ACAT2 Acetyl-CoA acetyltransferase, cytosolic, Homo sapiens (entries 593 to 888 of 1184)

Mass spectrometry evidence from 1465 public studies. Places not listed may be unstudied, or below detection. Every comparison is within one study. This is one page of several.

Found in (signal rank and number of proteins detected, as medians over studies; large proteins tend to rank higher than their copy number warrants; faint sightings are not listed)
* DKFZ-BT40 cells: rank 1400 of 5600 (1 study)
* skeletal muscle organoids: rank 580 of 920 (1 study)
* epithelial cells: rank 1000 of 2900 (1 study)
* mural thrombus: rank 810 of 1700 (1 study)
* spinal cord: rank 560 of 820 (1 study)
* umbilical cord blood: rank 910 of 2200 (1 study)
* saliva: rank 580 of 860 (2 studies, 530 to 620)
* SUIT-2 cells: rank 940 of 2300 (2 studies, 830 to 1100)
* lung tumor: rank 1500 of 5700 (4 studies, 840 to 3100)
* skin fibroblasts: rank 1300 of 4100 (9 studies, middle half 1200 to 1600)
* meninges: rank 1000 of 2800 (2 studies, 940 to 1200)
* DKFZ-BT66 cells: rank 1500 of 5700 (1 study)
* dermal interstitial fluid: rank 720 of 1300 (1 study)
* kidney cortex: rank 1400 of 4600 (2 studies, 1200 to 1600)
* SGBS preadipocytes: rank 1000 of 2600 (1 study)
* pericytes: rank 1600 of 6500 (1 study)
* anterior lens capsule: rank 1500 of 5500 (1 study)
* aortic valve: rank 1200 of 3800 (1 study)
* SiHa cells (Homo sapiens with Human papillomavirus type 16): rank 1300 of 3900 (1 study)
* cerebellar white matter: rank 600 of 890 (1 study)
* LN-229 cells: rank 1100 of 2900 (1 study)
* blood neutrophils: rank 1300 of 4000 (7 studies, 600 to 1600)
* T47D cells: rank 1300 of 4300 (8 studies, middle half 790 to 1400)
* nasal mucosa: rank 1300 of 4000 (1 study)
* OV231 cells: rank 1700 of 7200 (1 study)
* cardiac microtissue: rank 1200 of 3300 (1 study)
* kidney tubulointerstitium: rank 1700 of 6800 (1 study)
* HCA2 fibroblasts: rank 910 of 2000 (1 study)
* liver endothelial cells: rank 1900 of 8400 (1 study)
* brain endothelial cells: rank 1900 of 8500 (1 study)
* Capan-2 cells: rank 1000 of 2400 (3 studies, 870 to 1600)
* HEK293T cells (Homo sapiens with Human immunodeficiency virus 1): rank 620 of 890 (1 study)
* Caki-2 cells: rank 950 of 2100 (2 studies, 520 to 1400)
* kidney: rank 1200 of 3600 (6 studies, 850 to 3600)
* monocyte-derived dendritic cells: rank 960 of 2100 (1 study)
* differentiated SH-SY5Y cells: rank 760 of 1300 (1 study)
* iPSC-derived endothelial cells: rank 1700 of 6700 (1 study)
* KBM-7 cells: rank 1800 of 7500 (1 study)
* H1975 cells: rank 1100 of 3000 (1 study)
* head and neck squamous cell carcinoma tumor: rank 2000 of 9200 (1 study)
* KYSE-270 cells: rank 1900 of 8300 (1 study)
* tonsil: rank 1300 of 3600 (2 studies, 1100 to 1500)
* acute myeloid leukemia cells: rank 1400 of 4300 (1 study)
* HUVEC: rank 1700 of 6300 (6 studies, 490 to 2800)
* fibroblasts: rank 1600 of 5700 (6 studies, 570 to 4300)
* PL45 cells: rank 1100 of 2500 (1 study)
* HLE-B3 cells: rank 1500 of 4600 (1 study)
* kidney endothelial cells: rank 2000 of 8500 (1 study)
* rectal cancer: rank 1400 of 4000 (1 study)
* NCH82 cells: rank 1100 of 2600 (1 study)
* pericytes (Homo sapiens with Severe acute respiratory syndrome coronavirus 2): rank 1700 of 6500 (1 study)
* low-density neutrophils: rank 1200 of 3200 (1 study)
* embryo: rank 740 of 1200 (1 study)
* glioblastoma tumor: rank 1200 of 3100 (1 study)
* B cells: rank 1500 of 4400 (2 studies, 760 to 2200)
* aortic endothelial cells: rank 1700 of 6100 (2 studies, 1000 to 2400)
* skin tumor: rank 1800 of 6500 (1 study)
* monocytes (Homo sapiens with Zika virus): rank 1200 of 2800 (1 study)
* breast: rank 1400 of 4200 (4 studies, 980 to 1900)
* ascending colon: rank 1100 of 2300 (1 study)
* nasal epithelium ALI culture (Homo sapiens with Severe acute respiratory syndrome coronavirus 2): rank 1500 of 4300 (1 study)
* retinal pigment epithelium: rank 1900 of 7100 (1 study)
* MCF7 and T47D cells: rank 1900 of 7400 (1 study)
* UPMM3 cells: rank 1300 of 3200 (1 study)
* HFFF-TERT fibroblasts (Homo sapiens with Vaccinia virus): rank 1900 of 6900 (2 studies, 1600 to 2100)
* urine: rank 1100 of 2300 (1 study)
* AML cells: rank 1700 of 5800 (4 studies, 830 to 3100)
* melanoma tumor: rank 1200 of 2700 (1 study)
* pericytes (Homo sapiens with Human immunodeficiency virus 1 with Severe acute respiratory syndrome coronavirus 2): rank 1800 of 6500 (1 study)
* lung endothelial cells: rank 2100 of 8500 (1 study)
* JSQ-3 cells: rank 1300 of 3300 (1 study)
* MEG-01 cells: rank 1900 of 7300 (2 studies, 860 to 3000)
* gastric tumor stroma: rank 890 of 1500 (1 study)
* dentate gyrus: rank 1600 of 4900 (1 study)
* dermis: rank 1100 of 2500 (2 studies, 820 to 1500)
* HD-MB03 cells: rank 1500 of 4300 (2 studies, 1100 to 1900)
* B-ALL cells: rank 980 of 1800 (1 study)
* neutrophils: rank 1300 of 3100 (4 studies, 440 to 1600)
* SK-BR-3 cells: rank 1700 of 5600 (3 studies, 1100 to 2200)
* MelJuso cells: rank 1400 of 3400 (1 study)
* HFF cells infected with parasites (Toxoplasma gondii with Homo sapiens): rank 1500 of 4000 (1 study)
* small airway: rank 1200 of 2600 (1 study)
* adipocytes: rank 1400 of 3700 (2 studies, 290 to 2500)
* retina: rank 1500 of 4100 (2 studies, 1400 to 1500)
* Hs 766T cells: rank 1100 of 2400 (2 studies, 890 to 1400)
* HMC3 cells: rank 2100 of 8100 (2 studies, 460 to 3700)
* HSMM-C3 cells: rank 1500 of 4100 (1 study)
* meibomian gland carcinoma cells: rank 1400 of 3800 (1 study)
* K029A cells: rank 1900 of 6600 (1 study)
* drain fluid: rank 900 of 1500 (1 study)
* nasal epithelium ALI culture: rank 1500 of 4300 (1 study)
* bone marrow plasma cells: rank 1800 of 5900 (1 study)
* adipose-derived stem cells: rank 1300 of 3100 (1 study)
* THP-1 cells (Homo sapiens with Mycobacterium marinum): rank 1300 of 3100 (1 study)
* Purkinje cells: rank 1400 of 3400 (1 study)
* pancreatic tumor: rank 2100 of 7600 (3 studies, 1600 to 2900)
* meningioma: rank 1100 of 2100 (1 study)
* jejunal mucosa: rank 1900 of 6400 (1 study)
* pancreas: rank 1600 of 4500 (5 studies, 610 to 2800)
* coronary artery endothelial cells: rank 1700 of 4700 (3 studies, 1100 to 2600)
* placenta: rank 1100 of 2100 (2 studies, 810 to 1400)
* testis: rank 1800 of 5700 (1 study)
* CD34+ bone marrow cells: rank 1500 of 4100 (1 study)
* motor cortex: rank 1400 of 3000 (1 study)
* ABC-1 cells: rank 1400 of 3300 (1 study)
* gastric tumor tissue: rank 950 of 1500 (1 study)
* SNU-C5 cells (Homo sapiens with Escherichia coli): rank 2400 of 9100 (1 study)
* BT-20 cells: rank 1900 of 6000 (2 studies, 720 to 3100)
* TIG-3 cells: rank 2000 of 6700 (1 study)
* bone marrow: rank 1500 of 3800 (2 studies, 1100 to 1900)
* pelvis: rank 1800 of 5400 (1 study)
* PEO1 cells: rank 2000 of 6300 (1 study)
* sputum: rank 1200 of 2200 (2 studies, 660 to 1700)
* AsPC-1 cells: rank 1600 of 4000 (3 studies, 330 to 3300)
* adrenal gland: rank 2000 of 6300 (3 studies, 1800 to 3600)
* high-grade glioma: rank 1700 of 4600 (1 study)
* hepatic stellate cells: rank 2000 of 6400 (1 study)
* valve interstitial cells: rank 2200 of 7600 (1 study)
* HFF-1 cells (Homo sapiens with Human betaherpesvirus 5): rank 1800 of 5100 (1 study)
* lymph node perfusate: rank 970 of 1500 (1 study)
* osteoblasts: rank 2100 of 7100 (1 study)
* SUM159PT cells: rank 1900 of 5600 (5 studies, 880 to 4300)
* HFFF-TERT fibroblasts (Homo sapiens with Human betaherpesvirus 5): rank 2100 of 7000 (2 studies, 1600 to 2700)
* middle temporal gyrus: rank 1400 of 3200 (1 study)
* amniotic fluid cells: rank 1300 of 2700 (1 study)
* intervertebral disc (Homo sapiens with Mycobacterium tuberculosis): rank 960 of 1400 (1 study)
* colon submucosa/wall: rank 1400 of 3000 (1 study)
* TEX cells: rank 2100 of 6800 (1 study)
* endothelial colony forming cells: rank 2400 of 8300 (1 study)
* cardiac endothelial cells: rank 2400 of 8400 (1 study)
* peripheral blood mononuclear cells: rank 2000 of 5900 (5 studies, 1000 to 3800)
* myoblasts: rank 1300 of 2700 (2 studies, 1000 to 1700)
* tumor: rank 2100 of 6200 (1 study)
* myotubes: rank 1300 of 2500 (3 studies, 960 to 1600)
* pancreatic ductal adenocarcinoma xenograft (Homo sapiens with Mus musculus): rank 1400 of 2800 (1 study)
* ReN-derived astrocytes: rank 1300 of 2300 (1 study)
* BJ fibroblasts: rank 1300 of 2500 (1 study)
* ECRF24 cells: rank 1500 of 3300 (1 study)
* giant cell tumor of bone cells: rank 2200 of 7000 (1 study)
* infrarenal aorta: rank 1300 of 2300 (1 study)
* thyroid gland: rank 1700 of 4100 (2 studies)
* seminal vesicle: rank 1200 of 1800 (1 study)
* olfactory mucosa: rank 1600 of 3300 (1 study)
* myoblasts (Homo sapiens with Zika virus): rank 1600 of 3300 (1 study)
* surgical drain fluid: rank 1100 of 1700 (1 study)
* low-grade serous ovarian cancer cells: rank 1600 of 3400 (1 study)
* vertebra: rank 2100 of 5700 (1 study)
* skull: rank 1800 of 4200 (2 studies, 1500 to 2000)
* honeycomb cyst airway: rank 1600 of 3500 (1 study)
* A-498 cells: rank 2000 of 5300 (2 studies, 1100 to 2900)
* jejunal enterocytes: rank 2200 of 6200 (1 study)
* urinary bladder: rank 1900 of 4600 (1 study)
* astrocytes (Homo sapiens with Severe acute respiratory syndrome coronavirus 2): rank 2100 of 5600 (1 study)
* CHP-212 cells: rank 1200 of 1900 (1 study)
* KM12L4a cells: rank 2100 of 5600 (1 study)
* differentiated neurons: rank 1600 of 3200 (1 study)
* A549 cells (Homo sapiens with Simian adenovirus Y25 with Severe acute respiratory syndrome coronavirus 2): rank 2300 of 6400 (1 study)
* astrocytes (Homo sapiens with Human immunodeficiency virus 1 with Severe acute respiratory syndrome coronavirus 2): rank 2100 of 5600 (1 study)
* SF188 cells: rank 1500 of 2800 (1 study)
* SNU-C5 cells: rank 2600 of 8000 (1 study)
* A375R cells: rank 2200 of 5600 (1 study)
* right atrium: rank 2100 of 5200 (2 studies, 2000 to 2200)
* pancreatic neuroendocrine neoplasm: rank 2400 of 7000 (1 study)
* left atrium: rank 2100 of 5300 (1 study)
* paraganglioma: rank 1700 of 3500 (1 study)
* MRC-5 cells: rank 2000 of 4700 (2 studies, 1400 to 2600)
* THP-1 macrophages (Homo sapiens with Vaccinia virus): rank 2500 of 7200 (1 study)
* anus: rank 1500 of 2600 (1 study)
* KM12 cells: rank 2200 of 5500 (2 studies, 1400 to 2900)
* iPSC-derived retinal pigment epithelium: rank 2500 of 7600 (1 study)
* intermediate monocytes: rank 1900 of 4100 (1 study)
* PSN1 cells: rank 2800 of 8900 (1 study)
* uterine fluid: rank 1500 of 2400 (1 study)
* lung adenocarcinoma cells: rank 2600 of 7100 (2 studies, 2300 to 2800)
* oral squamous cell carcinoma: rank 2000 of 4600 (1 study)
* RMG-1 cells: rank 1500 of 2500 (1 study)
* adipose tissue mast cells: rank 1700 of 3000 (1 study)
* colon cancer cells: rank 2400 of 6100 (1 study)
* blood outgrowth endothelial cells: rank 2800 of 8300 (1 study)
* epithelium overlying fibroblastic foci: rank 1500 of 2500 (1 study)
* A431/CCKBR cells: rank 1800 of 3500 (1 study)
* N/TERT-1 keratinocytes: rank 2600 of 6900 (1 study)
* macrophages: rank 1900 of 3600 (2 studies, 1500 to 2200)
* femoral artery: rank 1900 of 3600 (1 study)
* visceral adipose tissue: rank 1500 of 2300 (3 studies, 560 to 1600)
* NCI-H1568 cells: rank 2600 of 7200 (1 study)
* U-87 MG cells: rank 2700 of 7400 (3 studies, 970 to 3700)
* pancreatic islets: rank 2100 of 4700 (3 studies, 1900 to 2800)
* spleen: rank 1800 of 3200 (1 study)
* sensorimotor cortex: rank 1800 of 3200 (1 study)
* LN-18 cells: rank 1500 of 2300 (1 study)
* ovary: rank 1900 of 3600 (2 studies, 1200 to 2600)
* mitral valve: rank 1700 of 3000 (1 study)
* skin mast cells: rank 1700 of 2900 (1 study)
* exocrine pancreas parenchyma: rank 1600 of 2500 (1 study)
* HaCaT cells (Homo sapiens with Human alphaherpesvirus 1): rank 2400 of 5800 (1 study)
* sonicate fluid: rank 1700 of 2700 (1 study)
* MUTZ-3 cells: rank 2100 of 4200 (1 study)
* OMM2.3 cells: rank 1900 of 3300 (1 study)
* MEL202 R625G-DEG cells: rank 2900 of 7900 (1 study)
* kidney tubular epithelial cells: rank 3100 of 9200 (1 study)
* KMS-34 cells: rank 2200 of 4700 (1 study)
* iPSC-derived cardioids: rank 2200 of 4600 (1 study)
* breast tumor: rank 2000 of 3700 (6 studies, 1400 to 2600)
* exocrine pancreas: rank 2700 of 6700 (1 study)
* UPMD2 cells: rank 1900 of 3200 (1 study)
* BeWo b30 cells: rank 2100 of 4000 (1 study)
* temporal cortex: rank 2300 of 4800 (2 studies, 2100 to 2500)
* SW1990 cells: rank 2800 of 7000 (1 study)
* glioblastoma primary cells: rank 1900 of 3200 (1 study)
* D283 Med cells: rank 3300 of 9600 (1 study)
* HFFF2 cells (Homo sapiens with Human betaherpesvirus 5): rank 2800 of 6800 (1 study)
* synovial membrane: rank 2900 of 7000 (1 study)
* bronchoalveolar lavage fluid: rank 2000 of 3300 (2 studies, 1400 to 2600)
* myocardium: rank 2700 of 6000 (1 study)
* WI-38 cells: rank 1800 of 2500 (1 study)
* MRC-5 cells (Homo sapiens with Simian adenovirus Y25 with Severe acute respiratory syndrome coronavirus 2): rank 2700 of 5900 (1 study)
* mesangial cells: rank 2900 of 6800 (1 study)
* RH36 cells: rank 2400 of 4300 (1 study)
* SCC61 cells: rank 2200 of 3300 (1 study)
* ileum: rank 2300 of 3500 (1 study)
* NCI-H929 cells: rank 3500 of 8500 (1 study)
* HFFF2 cells: rank 3100 of 6700 (1 study)
* thoracic aorta: rank 3200 of 6800 (1 study)
* kidney tubules: rank 2700 of 5000 (1 study)
* carotid atherosclerotic plaque: rank 2600 of 4400 (1 study)
* ovarian carcinoma: rank 2600 of 4400 (1 study)
* EA.hy926 cells: rank 3600 of 7900 (2 studies, 1200 to 6000)
* heart left ventricle: rank 3300 of 6800 (2 studies, 2800 to 3900)
* NCI-H23 cells: rank 3200 of 6100 (2 studies, 2300 to 4000)
* interventricular septum: rank 3100 of 5400 (1 study)
* intracellular in epithelial cells (Pseudomonas aeruginosa with Homo sapiens): rank 2700 of 4200 (1 study)
* left ventricle: rank 3300 of 6200 (3 studies, 2000 to 3600)
* proximal tubular epithelial cells: rank 3400 of 6400 (1 study)
* pancreatic stroma: rank 3100 of 5300 (1 study)
* fibroblasts (Homo sapiens with Murine respirovirus): rank 4300 of 7300 (1 study)

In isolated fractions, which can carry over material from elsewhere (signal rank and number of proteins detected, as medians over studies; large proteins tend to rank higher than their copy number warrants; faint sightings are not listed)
* IMR-90 cells, insoluble fraction: rank 150 of 7300 (1 study)
* 1411H cells, culture medium: rank 61 of 990 (1 study)
* seminal plasma, extracellular vesicles: rank 94 of 2200 (1 study)
* HEK293F cells, cytoplasm: rank 190 of 5700 (1 study)
* naive pluripotent stem cells, chromatin: rank 200 of 5600 (1 study)
* IMR-90 cells, soluble fraction: rank 260 of 7100 (1 study)
* Man-13 embryonic stem cells, culture medium: rank 160 of 2300 (1 study)
* glioblastoma cells, culture medium: rank 170 of 2300 (2 studies, 160 to 180)
* fetal cortex cerebroids, cellular CHAPS-soluble fraction: rank 190 of 2700 (1 study)
* LN-308 cells, culture medium: rank 120 of 1100 (1 study)
* HEK293F cells, cytosol: rank 210 of 2900 (1 study)
* iPSC-derived astrocytes, extracellular vesicles (Homo sapiens with JC polyomavirus): rank 250 of 3600 (1 study)
* induced pluripotent stem cells, culture medium: rank 170 of 1600 (1 study)
* iPSC-derived astrocytes, extracellular vesicles: rank 250 of 3600 (1 study)
* BEAS-2B cells, cytoplasm: rank 270 of 3800 (1 study)
* virions (Human betaherpesvirus 5 with Homo sapiens): rank 230 of 2800 (1 study)
* iPSC-derived motor neurons, synaptosomes: rank 250 of 3300 (1 study)
* U937 cells, culture medium: rank 200 of 2100 (1 study)
* frontal cortex, sarkosyl-insoluble fraction: rank 130 of 720 (1 study)
* 16HBE14o- cells, extracellular vesicles: rank 170 of 1200 (1 study)
* Caco-2 cells, culture medium: rank 240 of 2100 (2 studies, 120 to 360)
* MIHA cells, extracellular vesicles: rank 220 of 1800 (1 study)
* Jurkat cells, extracellular vesicles: rank 300 of 3100 (2 studies, 190 to 410)
* LoVo cells, culture medium: rank 260 of 2100 (1 study)
* liver, S9 fraction: rank 160 of 850 (1 study)
* THP-1 cells, culture medium: rank 250 of 2000 (1 study)
* NB-EBC1 cells, plasma membrane: rank 400 of 5000 (1 study)
* apoptotic bodies, extracellular vesicles: rank 270 of 2200 (1 study)
* Expi293F cells, extracellular vesicles: rank 300 of 2900 (1 study)
* MDS-L cells, nucleus: rank 300 of 2400 (1 study)
* vascular smooth muscle cells, extracellular vesicles: rank 380 of 3900 (1 study)
* Brodmann area 39 cortex, sarkosyl-insoluble fraction: rank 220 of 1200 (1 study)
* HEK293 cells, cytosol: rank 370 of 3500 (1 study)
* HEK293 cells, culture medium: rank 320 of 2500 (1 study)
* 3D bone model, culture medium: rank 300 of 2300 (1 study)
* fibroblasts, cytosol: rank 500 of 6100 (1 study)
* fibroblasts, cytosol (Homo sapiens with Murine respirovirus): rank 510 of 5900 (1 study)
* MDA-MB-468 cells, culture medium: rank 330 of 2400 (1 study)
* iPSC-derived cortical neurons, insoluble fraction: rank 390 of 3200 (1 study)
* MIA PaCa-2 cells, soluble fraction: rank 310 of 2000 (1 study)
* IMR-5 cells, plasma membrane: rank 460 of 4500 (1 study)
* pancreatic ductal adenocarcinoma cells, secretome: rank 390 of 3100 (1 study)
* monocyte-derived macrophages, culture medium: rank 210 of 930 (1 study)
* BJAB cells, cell surface: rank 220 of 940 (1 study)
* primary hepatocytes, culture medium: rank 210 of 870 (1 study)
* K562 cells, NP-40-soluble fraction: rank 540 of 5400 (1 study)
* brain microvascular endothelial cells, culture medium: rank 300 of 1700 (1 study)
* HT-29 cells, culture medium: rank 340 of 2200 (1 study)
* MDA-MB-231 cells, cytosol: rank 490 of 4200 (1 study)
* fibroblasts, culture medium: rank 280 of 1300 (1 study)
* HEK293 cells, soluble fraction: rank 510 of 4300 (1 study)
* C-33 A cells, cytoplasm: rank 380 of 2300 (1 study)
* pancreatic cancer cell lines, cell surface: rank 490 of 3600 (1 study)
* MCF7 cells, cytosol: rank 240 of 810 (1 study)
* MDA-MB-231 cells, sheddome supernatant: rank 380 of 2100 (1 study)
* SW480 cells, extracellular vesicles: rank 350 of 1600 (2 studies, 170 to 530)
* breast cancer bone metastatic cells, Dact1 condensates: rank 290 of 1100 (1 study)
* MDA-MB-231 cells, culture medium: rank 430 of 2300 (2 studies, 420 to 450)
* keratinocytes, culture medium: rank 360 of 1600 (1 study)
* NBL-S cells, plasma membrane: rank 640 of 4800 (1 study)